== wls (Protein wntless homolog) in Danio rerio [F2Z4U3] ==

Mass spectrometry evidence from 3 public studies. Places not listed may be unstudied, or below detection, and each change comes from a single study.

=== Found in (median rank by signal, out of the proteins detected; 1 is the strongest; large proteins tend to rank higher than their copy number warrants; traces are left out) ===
embryo: rank 1300 of 3800 (1 study)
PAC2 cells: rank 2500 of 6400 (1 study)
larval trunk: rank 3300 of 5700 (1 study)

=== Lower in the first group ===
zebrafish PAC2 embryonic cell line cultured cells | day 14 (stationary phase) vs day 8 (exponential phase) | 2.1x (n=4)
zebrafish PAC2 embryonic cell line cultured cells | day 28 (late stationary phase) vs day 4 (early exponential phase) | 2.3x (n=3)
zebrafish PAC2 embryonic cell line cultured cells | day 18 (early stationary phase) vs day 7 (mid-exponential phase) | 1.9x (n=3)